**Xenopus laevis ercc4 (Ercc4-prov protein) [Q6DFB2]**

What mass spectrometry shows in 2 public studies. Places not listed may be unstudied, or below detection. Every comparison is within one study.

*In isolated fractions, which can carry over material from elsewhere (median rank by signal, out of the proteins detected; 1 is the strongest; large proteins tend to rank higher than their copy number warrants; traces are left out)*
- egg extract, chromatin; rank 220 of 1100 (2 studies, 110 to 320)

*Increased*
- sperm chromatin re-isolated from Xenopus laevis egg extract; UV-C irradiated DNA vs untreated DNA: 3.8-fold (n=4)
- chromatin-bound proteins from sperm chromatin incubated in Xenopus laevis egg extract; UV-C (2000 J/m2) treated vs untreated sperm chromatin, both in mock-depleted extract: 2.1-fold (n=4)

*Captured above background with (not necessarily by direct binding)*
- antibody pull-downs from Xenopus laevis egg extract; SCAI-N antibody pull-down vs control IgG: 6.1-fold (n=4)
- antibody pull-downs from Xenopus laevis egg extract; SCAI-C antibody pull-down vs control IgG: 8.2-fold (n=4)